Homo sapiens TOMM6, Mitochondrial import receptor subunit TOM6 homolog

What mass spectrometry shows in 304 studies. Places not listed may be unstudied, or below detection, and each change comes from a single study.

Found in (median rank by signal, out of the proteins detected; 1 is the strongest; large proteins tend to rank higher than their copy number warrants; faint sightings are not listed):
• double-positive cells — no. 340 of 5800 (1 study)
• neurons — no. 350 of 5800 (1 study)
• blastocyst — no. 380 of 5800 (1 study)
• CD8+ CAR-T cells — no. 520 of 6400 (1 study)
• HK-2 cells — no. 490 of 4600 (2 studies, 210 to 760)
• 2-cell embryo — no. 680 of 6100 (1 study)
• germinal vesicle oocytes — no. 700 of 6000 (1 study)
• bile duct — no. 710 of 4600 (1 study)
• SCC-25 cells — no. 650 of 3300 (1 study)
• H1944 cells — no. 610 of 2700 (1 study)
• MEG-01 cells — no. 1000 of 7400 (1 study)
• cardiac organoids — no. 1100 of 6600 (1 study)
• HEK293 Flp-In cells — no. 1300 of 8400 (1 study)
• HSC-6 cells — no. 850 of 3200 (1 study)
• H460 cells — no. 880 of 3000 (1 study)
• glioblastoma cells — no. 1400 of 7200 (3 studies, 870 to 5000)
• vertebra bone marrow — no. 1200 of 5400 (1 study)
• A2780 cells — no. 1400 of 7300 (3 studies, 1000 to 2000)
• Huh-7 Lunet cells — no. 870 of 2700 (1 study)
• skin organoid epidermis — no. 1400 of 7100 (1 study)
• SK-BR-3 cells — no. 1100 of 4500 (2 studies, 360 to 1900)
• iPSC-derived cardiomyocytes — no. 1700 of 8500 (2 studies, 1600 to 1800)
• enteroids — no. 1500 of 6300 (1 study)
• MO3.13 cells — no. 760 of 1700 (2 studies, 310 to 1200)
• adipose-derived stem cells — no. 1000 of 3100 (1 study)
• Caki-1 cells — no. 660 of 1200 (1 study)
• RH36 cells — no. 1200 of 4300 (1 study)
• DLD-1 cells — no. 1900 of 8900 (3 studies, 1400 to 2700)
• HEK293 cells — no. 1600 of 6100 (17 studies, middle half 1100 to 3300)
• skeletal muscle myotubes — no. 1200 of 3600 (1 study)
• CD4+ T cells — no. 1500 of 5300 (2 studies, 1300 to 1600)
• HepG2 cells — no. 1900 of 8000 (6 studies, 950 to 2900)
• MOLT-4 cells — no. 1500 of 5000 (1 study)
• H1299 cells — no. 1600 of 5900 (2 studies, 680 to 2600)
• BT-20 cells — no. 1300 of 4000 (1 study)
• SK-MEL-239 cells — no. 1500 of 4700 (1 study)
• sperm — no. 1400 of 4000 (3 studies, 1100 to 3100)
• WM-266-4 cells — no. 1100 of 2500 (1 study)
• neural stem cells — no. 2000 of 8400 (2 studies, 1800 to 2100)
• endothelial colony forming cells — no. 2000 of 8300 (1 study)
• intestinal epithelial cell monolayers — no. 1600 of 5500 (1 study)
• VL-17A cells — no. 1700 of 6100 (1 study)
• high-grade glioma — no. 1500 of 4600 (1 study)
• colon goblet cells — no. 1900 of 6800 (1 study)
• RD cells — no. 2000 of 7700 (2 studies, 1100 to 2800)
• HT-29 cells — no. 2200 of 9400 (2 studies, 2200 to 2300)
• MV4-11 cells — no. 1900 of 6700 (3 studies, 1800 to 2800)
• BeWo b30 cells — no. 1500 of 4000 (1 study)
• EBC-1 cells — no. 1700 of 5000 (2 studies, 840 to 2600)
• renal proximal tubular epithelial cells — no. 2100 of 7500 (1 study)
• MCF7-TR cells — no. 880 of 1300 (1 study)
• lung adenocarcinoma cells — no. 2100 of 7100 (2 studies, 1900 to 2300)
• HFFF-TERT fibroblasts (Homo sapiens with Human betaherpesvirus 5) — no. 2200 of 7800 (1 study)
• THP-1 cells (Homo sapiens with Semliki Forest virus) — no. 1800 of 4900 (1 study)
• PSN1 cells — no. 2400 of 8900 (1 study)
• A549 cells — no. 2100 of 6700 (12 studies, middle half 1600 to 3600)
• pancreatic ductal adenocarcinoma cells — no. 980 of 1400 (1 study)
• HEK293T cells — no. 2000 of 6000 (10 studies, middle half 1300 to 2400)
• renal proximal tubular epithelial cells (Homo sapiens with BK polyomavirus) — no. 2300 of 7500 (1 study)
• BEAS-2B cells — no. 1300 of 2500 (1 study)
• cultured cancer cells — no. 2400 of 8300 (1 study)
• MCF7 cells — no. 1800 of 4700 (11 studies, middle half 1500 to 2500)
• CD34+ bone marrow cells — no. 1700 of 4100 (1 study)
• OE33 cells — no. 2000 of 5500 (1 study)
• AMO-1 cells — no. 1400 of 2600 (1 study)
• esophagus — no. 1200 of 2100 (1 study)
• AML blasts — no. 1900 of 5000 (1 study)
• alveolar type 2 epithelial cells — no. 1400 of 2600 (1 study)
• MIA PaCa-2 cells — no. 2000 of 5200 (5 studies, 1000 to 3600)
• colorectal tumor — no. 2500 of 8000 (2 studies, 1900 to 3100)
• left ventricle — no. 2000 of 5000 (3 studies, 1800 to 2900)
• HPAC cells — no. 1300 of 2000 (1 study)
• SUIT-2 cells — no. 1300 of 2100 (1 study)
• Huh7 cells — no. 2500 of 7800 (6 studies, 800 to 5900)
• MCF10A cells — no. 1600 of 3200 (5 studies, 430 to 1800)
• pancreatic duct-like organoids — no. 1900 of 4200 (1 study)
• peripheral blood leukemia cells — no. 2200 of 5600 (3 studies, 1600 to 2800)
• HCT116 cells — no. 2200 of 5400 (10 studies, middle half 1400 to 4000)
• acute myeloid leukemia cells — no. 1900 of 4300 (1 study)
• Kasumi-1 cells — no. 2000 of 4500 (1 study)
• telencephalic organoids — no. 2300 of 5900 (1 study)
• H1975 cells — no. 1600 of 3000 (1 study)
• MD55A3 cells — no. 2600 of 7700 (1 study)
• Jurkat cells — no. 2200 of 5600 (5 studies, 1600 to 3100)
• left atrium — no. 2200 of 5300 (1 study)
• QBI-293 cells — no. 2500 of 7000 (1 study)
• HepAD38 cells — no. 2000 of 4400 (1 study)
• 293T cells — no. 1700 of 3200 (1 study)
• A431 cells — no. 1500 of 2400 (1 study)
• colon organoids — no. 2700 of 7500 (1 study)
• K562 cells — no. 2300 of 5700 (8 studies, middle half 1600 to 2800)
• Ramos cells — no. 2300 of 5500 (2 studies, 2200 to 2400)
• bone marrow plasma cells — no. 2100 of 4400 (2 studies, 570 to 3600)
• RMG-1 cells — no. 1600 of 2500 (1 study)
• A549-ACE2 cells (Homo sapiens with Severe acute respiratory syndrome coronavirus 2) — no. 2300 of 5200 (1 study)
• A549-ACE2 cells — no. 2300 of 5100 (1 study)
• Capan-2 cells — no. 1500 of 2200 (1 study)
• HUVEC-CS cells — no. 2500 of 5900 (1 study)
• urothelial cells (Homo sapiens with BK polyomavirus) — no. 2800 of 7500 (1 study)
• colon cancer cells — no. 2500 of 6100 (1 study)
• bronchoalveolar lavage fluid — no. 2200 of 4600 (1 study)
• HepaRG cells — no. 1600 of 2400 (1 study)
• induced pluripotent stem cells — no. 2900 of 7900 (5 studies, 1400 to 3700)
• WaGa cells (Homo sapiens with Merkel cell polyomavirus) — no. 2100 of 4000 (1 study)
• Caco-2 cells — no. 2600 of 6000 (2 studies, 1600 to 3500)
• CD8+ T cells — no. 1700 of 2600 (1 study)
• urothelial cells — no. 3000 of 7500 (1 study)
• skin fibroblasts — no. 2800 of 6700 (2 studies, 2500 to 3100)
• bone marrow mesenchymal progenitor cells — no. 2000 of 3500 (1 study)
• hepatocytes — no. 2400 of 4800 (4 studies, 830 to 3000)
• MDA-MB-231 cells — no. 1900 of 3200 (8 studies, middle half 1600 to 2300)
• H441 cells — no. 2500 of 5400 (2 studies, 1900 to 3200)
• right atrium — no. 2500 of 5200 (2 studies, 2100 to 2900)
• SK-N-SH cells (Homo sapiens with West Nile virus) — no. 2000 of 3200 (1 study)
• A1847 cells — no. 2300 of 4400 (1 study)
• low-grade serous ovarian carcinoma cell lines — no. 2600 of 5500 (1 study)
• U2OS cells — no. 3100 of 8000 (3 studies, 1200 to 5000)
• KMS-34 cells — no. 2400 of 4700 (1 study)
• transplanted colon organoids — no. 2400 of 4700 (1 study)
• neural stem cell spheroids — no. 1800 of 2600 (1 study)
• SF188 cells — no. 1900 of 2800 (1 study)
• BE(2)-C cells — no. 2100 of 3500 (1 study)
• kidney organoids — no. 2100 of 3500 (1 study)
• peripheral blood AML blasts — no. 2700 of 5500 (1 study)
• SH-SY5Y cells — no. 3100 of 7100 (9 studies, middle half 2200 to 4700)
• dermal fibroblasts — no. 2800 of 5900 (3 studies, 2300 to 3400)
• NCI-H1650 cells — no. 2100 of 3300 (1 study)
• A549 cells (Homo sapiens with Influenza A virus) — no. 2600 of 5100 (2 studies, 2200 to 3100)
• bone marrow mesenchymal stromal cells — no. 2900 of 5800 (1 study)
• colorectal cancer organoids — no. 3000 of 6200 (1 study)
• paraganglioma — no. 2200 of 3500 (1 study)
• hepatic stellate cells — no. 3100 of 6400 (1 study)
• cholangiocytes — no. 3300 of 7500 (1 study)
• 2102Ep cells — no. 2200 of 3200 (1 study)
• NBL-S cells — no. 2400 of 3900 (1 study)
• BJ-5ta cells — no. 3100 of 6400 (1 study)
• SK-N-SH cells — no. 2300 of 3300 (1 study)
• HUVEC — no. 3500 of 7900 (2 studies, 3200 to 3800)
• pancreatic stellate cells — no. 2600 of 4200 (1 study)
• HaCaT cells — no. 3600 of 8400 (3 studies, 1900 to 4200)
• SKOV3-IP1 cells — no. 3200 of 6300 (1 study)
• HSMM-C3 cells — no. 2600 of 4100 (1 study)
• NCI-H2030 cells — no. 2800 of 5000 (1 study)
• liver — no. 2800 of 4800 (4 studies, 650 to 2900)
• HFFF-TERT fibroblasts (Homo sapiens with human cytomegalovirus) — no. 3500 of 7300 (1 study)
• MelJuso cells — no. 2400 of 3400 (1 study)
• OCI-AML3 cells — no. 2700 of 4300 (1 study)
• A375 cells — no. 3300 of 6200 (5 studies, 1500 to 3900)
• skin-derived mast cells — no. 2600 of 4100 (1 study)
• ERα-CALUX cells — no. 2900 of 4700 (1 study)
• RKO cells — no. 3200 of 5800 (2 studies, 2300 to 4000)
• iPS cells — no. 2700 of 4300 (3 studies, 2100 to 3500)
• patient-derived glioblastoma cells — no. 2700 of 4100 (1 study)
• OCI-AML2 cells — no. 2800 of 4400 (1 study)
• synovial fibroblasts — no. 3200 of 6000 (1 study)
• pheochromocytoma cells — no. 2500 of 3600 (1 study)
• hippocampus — no. 2700 of 4100 (1 study)
• SK-N-BE(2) cells — no. 3300 of 6000 (1 study)
• CD4+ CAR-T cells — no. 3100 of 5100 (1 study)
• A549 cells (Homo sapiens with Severe acute respiratory syndrome coronavirus 2) — no. 3400 of 6000 (2 studies, 2600 to 4100)
• Caco-2 cells (Homo sapiens with Severe acute respiratory syndrome coronavirus 2) — no. 3100 of 5100 (2 studies, 2800 to 3400)
• SW1463 cells — no. 4000 of 8600 (1 study)
• TEX cells — no. 3600 of 6800 (1 study)
• liver sinusoidal endothelial cells — no. 3600 of 6800 (1 study)
• gastric cancer cell lines — no. 3800 of 7500 (1 study)
• ovarian tumor — no. 3800 of 7300 (3 studies, 1600 to 4300)
• lentoid bodies — no. 4200 of 8700 (1 study)
• HL-60 cells — no. 3400 of 5700 (1 study)
• organotypic epidermis — no. 3700 of 6700 (1 study)
• embryonic stem cells — no. 4100 of 8100 (4 studies, 560 to 6300)
• N/TERT keratinocytes — no. 3100 of 4700 (1 study)
• HaCaT cells (Homo sapiens with Human alphaherpesvirus 1) — no. 3500 of 5800 (1 study)
• U-87 MG cells — no. 4000 of 7400 (1 study)
• GAMG cells — no. 4000 of 7400 (1 study)
• 1321N1 cells — no. 4900 of 11000 (1 study)
• MM.1S cells — no. 3600 of 5700 (2 studies, 3100 to 4100)
• pancreatic islets — no. 3900 of 6900 (1 study)
• HFFF-TERT fibroblasts (Homo sapiens with Vaccinia virus) — no. 3900 of 6500 (2 studies, 3800 to 4000)
• T-REx-293 cells — no. 3500 of 5200 (1 study)
• H4 cells — no. 3500 of 5100 (1 study)
• mesenchymal stem cells — no. 4200 of 6800 (1 study)
• fibroblasts — no. 3900 of 6000 (2 studies, 2700 to 5100)
• HFFF-TERT fibroblasts — no. 4100 of 6400 (2 studies, 4000 to 4200)
• LS180 cells — no. 5400 of 11000 (1 study)
• OPM-2 cells — no. 4700 of 8100 (1 study)
• prefrontal cortex — no. 4900 of 8500 (1 study)
• exocrine pancreas — no. 4400 of 6700 (1 study)
• Flp-In 293 cells — no. 4700 of 7700 (1 study)
• PEO1 cells — no. 4400 of 6300 (1 study)
• cancer cell lines — no. 4500 of 6600 (1 study)
• PC-3 cells — no. 4800 of 7500 (1 study)
• hTERT RPE-1 cells — no. 4900 of 7800 (2 studies, 4300 to 5400)
• LP-1 cells — no. 5100 of 8100 (1 study)
• cerebral organoids — no. 5100 of 7800 (1 study)
• MEL202 R625G-DEG cells — no. 5300 of 7900 (1 study)
• NCI-H929 cells — no. 5700 of 8500 (1 study)
• JJN-3 cells — no. 5700 of 8400 (1 study)
• NALM-6 cells — no. 5600 of 8100 (1 study)
• embryoid bodies — no. 6300 of 9000 (1 study)

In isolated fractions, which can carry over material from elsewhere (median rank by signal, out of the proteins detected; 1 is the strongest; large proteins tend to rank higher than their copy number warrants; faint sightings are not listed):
• HAP1 cells, mitochondria — no. 90 of 2700 (1 study)
• IMR-5 cells, plasma membrane — no. 200 of 4500 (1 study)
• HCT116 cells, mitochondria — no. 170 of 2700 (1 study)
• HEK293T cells, mitochondria — no. 230 of 2800 (3 studies, 84 to 660)
• neuroblastoma xenograft, plasma membrane — no. 400 of 4300 (1 study)
• SK-N-BE(2)-C cells, plasma membrane — no. 650 of 4900 (1 study)
• K562 cells, mitochondria insoluble fraction — no. 490 of 2700 (1 study)
• Kelly cells, plasma membrane — no. 580 of 3400 (1 study)
• A549 cells, nucleus — no. 400 of 1500 (1 study)
• SH-SY5Y cells, plasma membrane — no. 710 of 4600 (1 study)
• SK-N-AS cells, plasma membrane — no. 700 of 4400 (1 study)
• MRC-5 cells, membranes — no. 590 of 2800 (1 study)
• K562 cells, mitochondria soluble fraction — no. 530 of 2200 (1 study)
• U2OS cells, mitochondria-enriched membranes — no. 750 of 3900 (1 study)
• NB-EBC1 cells, plasma membrane — no. 860 of 5000 (1 study)
• U2OS cells, mitochondrial membranes — no. 810 of 3600 (1 study)
• myoblasts, membranes — no. 800 of 3000 (1 study)
• induced pluripotent stem cells, mitochondria-enriched membranes — no. 860 of 3300 (1 study)
• NLF cells, plasma membrane — no. 1100 of 4300 (1 study)
• 16HBE14o- cells, microvesicles — no. 1000 of 3800 (1 study)
• NBL-S cells, plasma membrane — no. 1200 of 4800 (1 study)
• NGP cells, plasma membrane — no. 1300 of 5500 (1 study)
• rhabdomyosarcoma cells, membranes — no. 1200 of 4500 (1 study)

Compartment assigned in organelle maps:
• mitochondrion — Flp-In 293 cells, HEK293 cells, A549 cells
• mitochondrial membrane — HCC827 cells, MCF7 cells

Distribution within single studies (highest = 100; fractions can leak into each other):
• HBMEC/ciB cells crude membranes 100, HBMEC/ciB cells plasma membrane 98, hCMEC/D3 cells plasma membrane 55, hCMEC/D3 cells crude membranes 44

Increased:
• human A1847 ovarian cancer cells; thalidomide-degrader-resistant vs parental: 1.6-fold (n=4)
• cultured human cells; covalent PIN1 inhibitor CL71 vs DMSO: 1.4-fold (n=2)
• laser-microdissected epithelial cells from human fallopian tube lesions and high-grade serous carcinoma; invasive carcinoma vs FOXJ1-negative epithelium: 1.7-fold (n=6)
• human HAP1 TAP2 knockout cells; IFNγ vs untreated, in TAP2 knockout cells: 1.9-fold (n=3)
• human HCT116 colorectal cancer cells; CSC-enriched spheroids in serum-free 3D culture vs adherent parental cells in serum-containing medium: 20-fold (n=3)
• human HMC3 microglial cells; narciclasine (24 h) vs DMSO: 1.8-fold (n=3)
• human HMC3 microglial cells; Torin2 (24 h) vs DMSO: 1.7-fold (n=3)
• human NGN3-inducible iPSC-derived neurons (NGN3m line) differentiated in culture; day 5 vs day 3 of doxycycline-induced NGN3 differentiation: 2-fold (n=3)
• human Ff-I01 iPSCs differentiated into hepatocyte-like cells in 2D culture; day 4 of differentiation vs day 0 iPSCs: 1.7-fold (n=2)
• human Ff-I01 iPSCs differentiated into hepatocyte-like cells in 2D culture; day 7 of differentiation vs day 0 iPSCs: 1.9-fold (n=3)
• human Ff-I01 iPSCs differentiated into hepatocyte-like cells in 2D culture; day 9 of differentiation vs day 0 iPSCs: 1.5-fold (n=3)
• human Ff-I01 iPSCs differentiated into hepatocyte-like cells in 2D culture; day 11 of differentiation vs day 0 iPSCs: 1.5-fold (n=3); this study has 2 more such comparisons
• immune cell-depleted cell pellets (tumor, hepatocyte and stromal cells) from liver tissue of patients with hepatocellular carcinoma; hepatocellular carcinoma tumor vs adjacent non-tumorous liver: 2.4-fold (n=29)
• human LM3 hepatocellular carcinoma cells; MALAT1 knockdown vs negative control: quantified only in MALAT1 knockdown (n=3)
• human PaTu-8902 pancreatic cancer cells; 5 uM brequinar (7 days) vs DMSO: 2.1-fold (n=3)
• human THP-1 cells; Semliki Forest virus infection vs mock: 2.4-fold (n=4)
• PMA-differentiated human THP-1 macrophages; MVA infection (12 h) vs mock-infected (12 h): 1.5-fold (n=2)
• PMA-differentiated human THP-1 macrophages; MVA infection with cytosine arabinoside (12 h) vs mock-infected (12 h): 1.5-fold (n=2)

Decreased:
• human A375 melanoma cells; riboflavin-deficient vs 1 µM riboflavin medium, 96 h: 1.8-fold (n=5)
• human A375 melanoma cells; riboflavin-deficient vs 1 µM riboflavin medium, 144 h: 1.7-fold (n=5)
• human A549 cells; PR8 wild-type influenza A virus infection vs mock: 1.5-fold (n=6)
• human stem cell-derived lung alveolar type II epithelial cells; nsp15 H235A EndoU mutant vs wild-type SARS-CoV-2 (72 h): 2.5-fold (n=3)
• human stem cell-derived lung alveolar type II epithelial cells; nsp15 K290A EndoU mutant vs wild-type SARS-CoV-2 (72 h): 3.3-fold (n=3)
• embryoid bodies differentiated from human hi12 iPSCs vs human hi12 induced pluripotent stem cells; embryoid bodies vs iPSCs: 1.7-fold (n=3)
• embryoid bodies differentiated from human HS980 embryonic stem cells vs human HS980 embryonic stem cells; embryoid body differentiation vs undifferentiated stem cells: 1.4-fold (n=3)
• human HCC827 lung adenocarcinoma cells; gefitinib-resistant HCC827/GR vs parental HCC827: 1.9-fold (n=3)
• human FreeStyle 293-F (HEK293) suspension cells; AAV5 triple transfection (72 h) vs mock transfection: 2.1-fold (n=3)
• human HEK293T cells; MG132 vs DMSO in complete medium: 2.8-fold (n=4)
• H9 human embryonic stem cells differentiating into induced neurons by NGN2 induction; day 8 vs day 0 of neuronal differentiation: 1.6-fold (n=2)
• H9 human embryonic stem cells differentiating into induced neurons by NGN2 induction; day 10 vs day 0 of neuronal differentiation: 1.3-fold (n=2)
• 3D neural stem cell spheroids derived from human SBAD2 iPSCs by neural induction vs human SBAD2 induced pluripotent stem cells; day 21 neural stem cells vs day 0 iPSCs: 1.5-fold (n=5)
• human RD embryonal rhabdomyosarcoma cells; STAU1 knockdown vs control: 1.5-fold (n=3)
• human ReNcell neural stem cells differentiated into neurons; day 8 vs day 0 of neuronal induction, 2D culture: 1.5-fold (n=2)
• single human RKO cells; fixed for 20 min (1) vs fresh: 1.6-fold (n=17)
• human SKBR3 cells; 10-fold excess cysteine vs complete medium (24 h): quantified only in complete (n=3)

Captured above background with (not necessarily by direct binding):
• GFP-Trap pull-downs from human HEK293 Flp-In T-REx cells; ATP5MG-tFT pull-down vs pull-down from cells without fusion protein: quantified only in ATP5MG-tFT (n=4)
• anti-FLAG pull-downs of mitochondria from human HEK293 Flp-In T-REx cells; FLAG-TOM20 pull-down vs control pull-down: 65-fold (n=4)
• anti-FLAG pull-downs from mitochondria of human HEK293T cells; TOMM22-FLAG pull-down vs empty vector pull-down: 120-fold (n=4)
• anti-FLAG pull-downs from mitochondria of human HEK293T cells; TOMM22-FLAG pull-down vs empty vector pull-down, both after tBu-PhoX crosslinking: 68-fold (n=5)
• anti-FLAG pull-downs from human HEK293T cells expressing dCas9 and a CXCR4-targeting gRNA; MCP-VP16x2-BEL1 pull-down vs unfused MCP pull-down: quantified only in VP16x2-BEL1 (n=4)

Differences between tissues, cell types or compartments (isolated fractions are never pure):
• Homo sapiens; HepG2 cells vs PH5CH hepatocytes: 2.1-fold lower (n=3)
• Homo sapiens; Huh-7 Lunet hepatoma cells vs HEK293 cells: 2-fold higher (n=4)
• Homo sapiens; hSYN1::dTomato+ neurons vs SOX2::EGFP+ progenitors at day 40: 1.7-fold higher (n=3)
• Homo sapiens; hSYN1::dTomato+ neurons vs SOX2::EGFP+ progenitors at day 60: 1.3-fold higher (n=3)
• Homo sapiens; SCC-25 cells vs HSC-6 cells: 1.5-fold higher (n=3)

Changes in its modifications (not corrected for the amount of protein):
• S9 and/or S13 phosphorylation (Q96B49): human SW-480 colorectal adenocarcinoma cells; LB-100 (4 µM, 12 h) vs untreated: 1.6-fold lower (n=4)